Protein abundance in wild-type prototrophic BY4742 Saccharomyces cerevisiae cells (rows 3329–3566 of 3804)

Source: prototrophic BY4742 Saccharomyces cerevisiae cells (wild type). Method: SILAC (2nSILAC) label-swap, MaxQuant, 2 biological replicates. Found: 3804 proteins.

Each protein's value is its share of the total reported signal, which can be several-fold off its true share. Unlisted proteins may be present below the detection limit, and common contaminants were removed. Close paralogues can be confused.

| gene | protein name | abundance (ppm) | found in |
| --- | --- | --- | --- |
| PIN2 | [PSI+] induction protein 2 | 2 | 2/2 |
| APM4 | AP-2 complex subunit mu | 2 | 2/2 |
| GIS3 | Protein GIS3 | 2 | 1/2 |
| COQ8 | Atypical kinase COQ8, mitochondrial | 2 | 2/2 |
| DCC1 | Sister chromatid cohesion protein DCC1 | 2 | 2/2 |
| YIH1 | Protein IMPACT homolog | 2 | 2/2 |
| RIM15 | Serine/threonine-protein kinase RIM15 | 1.9 | 2/2 |
| YML096W | Asparagine synthetase domain-containing protein YML096W | 1.9 | 2/2 |
| OCA6 | Putative tyrosine-protein phosphatase OCA6 | 1.9 | 2/2 |
| SHO1 | High osmolarity signaling protein SHO1 | 1.9 | 2/2 |
| SEC20 | Protein transport protein SEC20 | 1.9 | 2/2 |
| SHY1 | Cytochrome oxidase assembly protein SHY1 | 1.9 | 1/2 |
| STE7 | Serine/threonine-protein kinase STE7 | 1.9 | 2/2 |
| FAR3 | Factor arrest protein 3 | 1.9 | 2/2 |
| COG2 | Conserved oligomeric Golgi complex subunit 2 | 1.9 | 2/2 |
| MEC1 | Serine/threonine-protein kinase MEC1 | 1.9 | 2/2 |
| COG5 | Conserved oligomeric Golgi complex subunit 5 | 1.9 | 2/2 |
| TOM7 | Mitochondrial import receptor subunit TOM7 | 1.9 | 2/2 |
| PNS1 | Protein PNS1 | 1.9 | 2/2 |
| YKL091C | CRAL-TRIO domain-containing protein YKL091C | 1.9 | 2/2 |
| YHL017W | Uncharacterized membrane protein YHL071W | 1.9 | 2/2 |
| ATG16 | Autophagy protein 16 | 1.9 | 2/2 |
| PHO4 | Phosphate system positive regulatory protein PHO4 | 1.9 | 2/2 |
| ZRG17 | Protein ZRG17 | 1.9 | 2/2 |
| YDL073W | UPF0592 protein YDL073W | 1.9 | 2/2 |
| RAD33 | DNA repair protein RAD33 | 1.9 | 2/2 |
| YNL050C | Uncharacterized protein YNL050C | 1.8 | 2/2 |
| FUN14 | Protein FUN14 | 1.8 | 2/2 |
| ALG8 | Dolichyl pyrophosphate Glc1Man9GlcNAc2 alpha-1,3-glucosyltransferase | 1.8 | 2/2 |
| FZO1 | Mitofusin FZO1 | 1.8 | 2/2 |
| POP4 | RNases MRP/P 32.9 kDa subunit | 1.8 | 2/2 |
| FAR10 | Factor arrest protein 10 | 1.8 | 2/2 |
| SEN34 | tRNA-splicing endonuclease subunit SEN34 | 1.8 | 2/2 |
| GAT1 | Transcriptional regulatory protein GAT1 | 1.8 | 2/2 |
| UBC7 | Ubiquitin-conjugating enzyme E2 7 | 1.8 | 2/2 |
| MIC27 | MICOS complex subunit MIC27 | 1.8 | 2/2 |
| YLR352W | F-box protein YLR352W | 1.8 | 2/2 |
| PRP3 | U4/U6 small nuclear ribonucleoprotein PRP3 | 1.8 | 2/2 |
| MSG5 | Tyrosine-protein phosphatase MSG5 | 1.8 | 2/2 |
| COS8 | Protein COS8 | 1.8 | 2/2 |
| NDC80 | Kinetochore protein NDC80 | 1.8 | 2/2 |
| YDL157C | Uncharacterized protein YDL157C, mitochondrial | 1.8 | 2/2 |
| UFO1 | Ubiquitin ligase complex F-box protein UFO1 | 1.7 | 2/2 |
| BET2 | Geranylgeranyl transferase type-2 subunit beta | 1.7 | 2/2 |
| SED1 | Cell wall protein SED1 | 1.7 | 2/2 |
| HUA1 | Proline-rich protein HUA1 | 1.7 | 2/2 |
| SFL1 | Flocculation suppression protein | 1.7 | 2/2 |
| COA1 | Cytochrome c oxidase assembly factor 1 | 1.7 | 1/2 |
| RAD18 | Postreplication repair E3 ubiquitin-protein ligase RAD18 | 1.7 | 2/2 |
| VPS3 | Vacuolar protein sorting-associated protein 3 | 1.7 | 2/2 |
| CHS2 | Chitin synthase 2 | 1.7 | 2/2 |
| AIM34 | Altered inheritance of mitochondria protein 34, mitochondrial | 1.7 | 2/2 |
| SNX3 | Sorting nexin-3 | 1.7 | 2/2 |
| SLX4 | Structure-specific endonuclease subunit SLX4 | 1.7 | 2/2 |
| MET30 | F-box protein MET30 | 1.7 | 2/2 |
| FMP30 | N-acyl-phosphatidylethanolamine-hydrolyzing phospholipase D, mitochondrial | 1.7 | 2/2 |
| SIP1 | SNF1 protein kinase subunit beta-1 | 1.7 | 2/2 |
| MGL2 | Monoacylglycerol lipase | 1.7 | 2/2 |
| CUP9 | Homeobox protein CUP9 | 1.7 | 2/2 |
| URC2 | Uracil catabolism protein 2 | 1.7 | 1/2 |
| SSH4 | Protein SSH4 | 1.7 | 2/2 |
| SCD5 | Protein SCD5 | 1.7 | 2/2 |
| FMP46 | Putative redox protein FMP46, mitochondrial | 1.7 | 2/2 |
| GFD1 | mRNA transport factor GFD1 | 1.7 | 2/2 |
| OPY1 | Pleckstrin homology domain protein OPY1 | 1.7 | 2/2 |
| ATG2 | Autophagy-related protein 2 | 1.7 | 2/2 |
| ATG1 | Serine/threonine-protein kinase ATG1 | 1.7 | 2/2 |
| SHE1 | Mitotic spindle-associated protein SHE1 | 1.7 | 2/2 |
| RAD7 | DNA repair protein RAD7 | 1.7 | 2/2 |
| ATG21 | Autophagy-related protein 21 | 1.7 | 2/2 |
| MEP1 | Ammonium transporter MEP1 | 1.7 | 2/2 |
| TGS1 | Trimethylguanosine synthase | 1.6 | 2/2 |
| PSR2 | Probable phosphatase PSR2 | 1.6 | 1/2 |
| SNX41 | Sorting nexin-41 | 1.6 | 2/2 |
| CAF130 | Protein CAF130 | 1.6 | 1/2 |
| TPN1 | Vitamin B6 transporter TPN1 | 1.6 | 2/2 |
| CWC22 | Pre-mRNA-splicing factor CWC22 | 1.6 | 2/2 |
| SWC3 | SWR1-complex protein 3 | 1.6 | 2/2 |
| ALD3 | Aldehyde dehydrogenase [NAD(P)+] 2 | 1.6 | 1/2 |
| NTC20 | Pre-mRNA-splicing factor NTC20 | 1.6 | 2/2 |
| DBR1 | Lariat debranching enzyme | 1.6 | 2/2 |
| OKP1 | Inner kinetochore subunit OKP1 | 1.6 | 2/2 |
| CLB2 | G2/mitotic-specific cyclin-2 | 1.6 | 2/2 |
| SLM2 | Phosphatidylinositol 4,5-bisphosphate-binding protein SLM2 | 1.6 | 2/2 |
| AIF1 | Apoptosis-inducing factor 1 | 1.6 | 2/2 |
| SPC34 | DASH complex subunit SPC34 | 1.6 | 2/2 |
| AUR1 | Inositol phosphorylceramide synthase catalytic subunit AUR1 | 1.6 | 1/2 |
| NUD1 | Protein NUD1 | 1.6 | 2/2 |
| IRC6 | Increased recombination centers protein 6 | 1.5 | 2/2 |
| NMA2 | Nicotinamide/nicotinic acid mononucleotide adenylyltransferase 2 | 1.5 | 1/2 |
| MET31 | Transcriptional regulator MET31 | 1.5 | 2/2 |
| TRE1 | Uncharacterized protein TRE1 | 1.5 | 2/2 |
| KSS1 | Mitogen-activated protein kinase KSS1 | 1.5 | 2/2 |
| UGA3 | Transcriptional activator protein UGA3 | 1.5 | 2/2 |
| LSM8 | LSM2-LSM8 complex subunit LSM8 | 1.5 | 2/2 |
| CLF1 | Pre-mRNA-splicing factor CLF1 | 1.5 | 2/2 |
| COS4/COS3/COS2/… | Protein COS4 | 1.5 | 2/2 |
| ORC3 | Origin recognition complex subunit 3 | 1.5 | 2/2 |
| ATP23 | Mitochondrial inner membrane protease ATP23 | 1.5 | 2/2 |
| RFT1 | Man(5)GlcNAc(2)-PP-dolichol translocation protein RFT1 | 1.5 | 1/2 |
| FRE1 | Ferric/cupric reductase transmembrane component 1 | 1.5 | 1/2 |
| HAP2 | Transcriptional activator HAP2 | 1.5 | 2/2 |
| YLR173W | Putative uncharacterized protein YLR173W | 1.5 | 2/2 |
| MRPS5 | Small ribosomal subunit protein uS5m | 1.5 | 2/2 |
| SMD1 | Small nuclear ribonucleoprotein Sm D1 | 1.5 | 2/2 |
| FAP1 | FKBP12-associated protein 1 | 1.5 | 2/2 |
| BRL1 | Nucleus export protein BRL1 | 1.5 | 2/2 |
| ORC5 | Origin recognition complex subunit 5 | 1.5 | 2/2 |
| SPC105 | Outer kinetochore KNL1 complex subunit SPC105 | 1.5 | 2/2 |
| STE14 | Protein-S-isoprenylcysteine O-methyltransferase | 1.5 | 2/2 |
| PEX31 | Peroxisomal membrane protein PEX31 | 1.5 | 2/2 |
| YNL095C | Uncharacterized transporter YNL095C | 1.5 | 2/2 |
| YJU2 | Splicing factor YJU2 | 1.5 | 2/2 |
| YOR097C | Uncharacterized protein YOR097C | 1.5 | 2/2 |
| ATG7 | Ubiquitin-like modifier-activating enzyme ATG7 | 1.5 | 2/2 |
| SQS1 | Protein SQS1 | 1.4 | 2/2 |
| MRS3 | Mitochondrial RNA-splicing protein MRS3 | 1.4 | 2/2 |
| ALK1 | Serine/threonine-protein kinase Haspin homolog ALK1 | 1.4 | 2/2 |
| BCH2 | Protein BCH2 | 1.4 | 2/2 |
| AFI1 | ARF3-interacting protein 1 | 1.4 | 2/2 |
| SSK1 | Osmolarity two-component system protein SSK1 | 1.4 | 2/2 |
| YPL229W | Uncharacterized protein YPL229W | 1.4 | 2/2 |
| ICE2 | Protein ICE2 | 1.4 | 2/2 |
| TY1B-NL1 | Transposon Ty1-NL1 Gag-Pol polyprotein | 1.4 | 2/2 |
| BUD31 | Pre-mRNA-splicing factor BUD31 | 1.4 | 1/2 |
| STE5 | Protein STE5 | 1.4 | 2/2 |
| RMD5 | E3 ubiquitin-protein ligase RMD5 | 1.4 | 2/2 |
| ARG82 | Inositol polyphosphate multikinase | 1.4 | 2/2 |
| LAM1 | Membrane-anchored lipid-binding protein LAM1 | 1.4 | 2/2 |
| SKO1 | CRE-binding bZIP protein SKO1 | 1.4 | 2/2 |
| MIC12 | MICOS complex subunit MIC12 | 1.4 | 1/2 |
| VAC17 | vacuole-related protein 17 | 1.4 | 2/2 |
| SLD3 | DNA replication regulator SLD3 | 1.4 | 2/2 |
| YDR444W | Putative lipase YDR444W | 1.4 | 2/2 |
| AZF1 | Transcription factor AZF1 | 1.4 | 2/2 |
| SWP82 | SWI/SNF global transcription activator complex subunit SWP82 | 1.4 | 2/2 |
| SRB8 | Mediator of RNA polymerase II transcription subunit 12 | 1.4 | 2/2 |
| GMC1 | Putative multicopper oxidase GMC1 | 1.4 | 2/2 |
| NEJ1 | Non-homologous end-joining protein 1 | 1.4 | 2/2 |
| GID8 | GID complex subunit 8 | 1.4 | 2/2 |
| LAA2 | Clathrin adapter accessory protein LAA2 | 1.4 | 2/2 |
| TOF2 | Topoisomerase 1-associated factor 2 | 1.4 | 2/2 |
| CWC2 | Pre-mRNA-splicing factor CWC2 | 1.4 | 2/2 |
| NUF2 | Kinetochore protein NUF2 | 1.4 | 2/2 |
| GPM2 | Phosphoglycerate mutase 2 | 1.4 | 1/2 |
| MST1 | Threonine--tRNA ligase, mitochondrial | 1.4 | 2/2 |
| APM2 | Adaptin medium chain homolog APM2 | 1.4 | 2/2 |
| NSL1 | Kinetochore-associated protein NSL1 | 1.4 | 2/2 |
| RTT109 | Histone acetyltransferase RTT109 | 1.3 | 2/2 |
| MST28/MST27 | Multicopy suppressor of SEC21 protein 28 | 1.3 | 2/2 |
| MRPL7 | Large ribosomal subunit protein uL5m | 1.3 | 2/2 |
| CWC23 | Pre-mRNA-splicing factor CWC23 | 1.3 | 2/2 |
| APA2 | Diadenosine 5',5'''-P1,P4-tetraphosphate phosphorylase 2 | 1.3 | 2/2 |
| RAD53 | Serine/threonine-protein kinase RAD53 | 1.3 | 2/2 |
| TEL2 | Telomere length regulation protein TEL2 | 1.3 | 1/2 |
| IST3 | U2 snRNP component IST3 | 1.3 | 2/2 |
| ARA2 | D-arabinose 1-dehydrogenase | 1.3 | 2/2 |
| SPC29 | Spindle pole component 29 | 1.3 | 2/2 |
| YCG1 | Condensin complex subunit 3 | 1.3 | 2/2 |
| MFB1 | Mitochondrial F-box protein MFB1 | 1.3 | 2/2 |
| INO2 | Protein INO2 | 1.3 | 2/2 |
| YKU70 | ATP-dependent DNA helicase II subunit 1 | 1.3 | 2/2 |
| YDR109C | D-ribulokinase YDR109C | 1.3 | 2/2 |
| MMR1 | Mitochondrial MYO2 receptor-related protein 1 | 1.3 | 2/2 |
| GTT3 | Glutathione transferase 3 | 1.3 | 2/2 |
| SNU23 | 23 kDa U4/U6.U5 small nuclear ribonucleoprotein component | 1.3 | 2/2 |
| UBP7 | Ubiquitin carboxyl-terminal hydrolase 7 | 1.3 | 2/2 |
| AIM36 | Altered inheritance of mitochondria protein 36, mitochondrial | 1.2 | 2/2 |
| SHG1 | COMPASS component SHG1 | 1.2 | 2/2 |
| ALG3 | Dol-P-Man:Man(5)GlcNAc(2)-PP-Dol alpha-1,3-mannosyltransferase | 1.2 | 2/2 |
| ATG3 | Autophagy-related protein 3 | 1.2 | 2/2 |
| MRPS18 | Small ribosomal subunit protein uS11m | 1.2 | 2/2 |
| NVJ1 | Nucleus-vacuole junction protein 1 | 1.2 | 2/2 |
| YMR262W | Uncharacterized deoxyribonuclease YMR262W | 1.2 | 2/2 |
| PIG2 | GSY2-interacting protein PIG2 | 1.2 | 2/2 |
| PRP4 | U4/U6 small nuclear ribonucleoprotein PRP4 | 1.2 | 2/2 |
| OSW7 | Outer spore wall protein 7 | 1.2 | 2/2 |
| YHL008C | Uncharacterized transporter YHL008C | 1.2 | 2/2 |
| PEX15 | Peroxisomal membrane protein PEX15 | 1.2 | 1/2 |
| MCH4 | Probable transporter MCH4 | 1.2 | 2/2 |
| CSA1 | CDC5 pindle pole body anchor protein 1 | 1.2 | 2/2 |
| INM2 | Inositol monophosphatase 2 | 1.2 | 2/2 |
| BST1 | GPI inositol-deacylase | 1.2 | 2/2 |
| GIS1 | Transcriptional activator/repressor GIS1 | 1.2 | 2/2 |
| YCR061W | Uncharacterized membrane protein YCR061W | 1.2 | 2/2 |
| LTO1 | Protein LTO1 | 1.1 | 2/2 |
| MIX23 | Mitochondrial intermembrane space cysteine motif-containing protein MIX23 | 1.1 | 2/2 |
| FUN26 | Nucleoside transporter FUN26 | 1.1 | 2/2 |
| APC5 | Anaphase-promoting complex subunit 5 | 1.1 | 2/2 |
| VBA1 | Vacuolar basic amino acid transporter 1 | 1.1 | 2/2 |
| RFX1 | RFX-like DNA-binding protein RFX1 | 1.1 | 2/2 |
| RSM26 | Small ribosomal subunit protein mS42 | 1.1 | 2/2 |
| MAD2 | Mitotic spindle checkpoint component MAD2 | 1.1 | 2/2 |
| GPB2 | Guanine nucleotide-binding protein subunit beta 2 | 1.1 | 2/2 |
| CLB5 | S-phase entry cyclin-5 | 1.1 | 1/2 |
| ARK1 | Actin-regulating kinase 1 | 1.1 | 2/2 |
| DAD1 | DASH complex subunit DAD1 | 1.1 | 2/2 |
| LDB7 | Chromatin structure-remodeling complex protein RSC14 | 1.1 | 1/2 |
| CFD1 | Cytosolic Fe-S cluster assembly factor CFD1 | 1.1 | 2/2 |
| ECM30 | Protein ECM30 | 1.1 | 2/2 |
| CWC24 | Pre-mRNA-splicing factor CWC24 | 1.1 | 2/2 |
| YBR220C | Uncharacterized membrane protein YBR220C | 1.1 | 2/2 |
| ARO80 | Transcriptional activator ARO80 | 1.1 | 2/2 |
| KEL2 | Kelch repeat-containing protein 2 | 1.1 | 2/2 |
| LAG2 | Cullin-associated NEDD8-dissociated protein 1 homolog | 1.1 | 2/2 |
| PML39 | Pre-mRNA leakage protein 39 | 1.1 | 2/2 |
| SMF1 | Manganese transporter SMF1 | 1.1 | 2/2 |
| DDC1 | DNA damage checkpoint protein 1 | 1.1 | 2/2 |
| INP1 | Inheritance of peroxisomes protein 1 | 1.1 | 2/2 |
| SPP1 | COMPASS component SPP1 | 1.1 | 2/2 |
| PDC6 | Pyruvate decarboxylase isozyme 3 | 1.1 | 2/2 |
| YIL161W | Uncharacterized protein YIL161W | 1.1 | 2/2 |
| MMM1 | Maintenance of mitochondrial morphology protein 1 | 1.1 | 2/2 |
| HAP1 | Heme-responsive zinc finger transcription factor HAP1 | 1.1 | 2/2 |
| VPS20 | Vacuolar protein sorting-associated protein 20 | 1 | 2/2 |
| RGD3 | Rho-GTPase-activating protein RGD3 | 1 | 1/2 |
| YAE1 | Protein YAE1 | 1 | 2/2 |
| GPM3 | Phosphoglycerate mutase 3 | 1 | 2/2 |
| HIR1 | Protein HIR1 | 1 | 2/2 |
| MSE1 | Glutamate--tRNA ligase, mitochondrial | 1 | 2/2 |
| PER1 | Protein PER1 | 1 | 2/2 |
| NQM1 | Transaldolase NQM1 | 1 | 2/2 |
| MUB1 | MYND-type zinc finger protein MUB1 | 1 | 2/2 |
| SIZ1 | E3 SUMO-protein ligase SIZ1 | 1 | 2/2 |
| ATG15 | Putative lipase ATG15 | 1 | 2/2 |
| GRS2 | Glycine--tRNA ligase 2 | 1 | 2/2 |
| VPS62 | Vacuolar protein sorting-associated protein 62 | 1 | 2/2 |
| IMG1 | Large ribosomal subunit protein bL19m | 1 | 1/2 |
| SPT23 | Protein SPT23 | 1 | 2/2 |
| AIM39 | Altered inheritance of mitochondria protein 39, mitochondrial | 1 | 2/2 |
| YRF1-3/YRF1-7/YRF1-6/… | Y' element ATP-dependent helicase protein 1 copy 3 | 1 | 2/2 |
| SRF1 | Regulator of phospholipase D SRF1 | 1 | 2/2 |
| PSF3 | DNA replication complex GINS protein PSF3 | 0.99 | 2/2 |
| AVO1 | Target of rapamycin complex 2 subunit AVO1 | 0.98 | 2/2 |
| RTN2 | Reticulon-like protein 2 | 0.97 | 2/2 |
| YPT11 | GTP-binding protein YPT11 | 0.97 | 2/2 |
| NAM2 | Leucine--tRNA ligase, mitochondrial | 0.97 | 2/2 |
| SEF1 | Putative transcription factor SEF1 | 0.96 | 2/2 |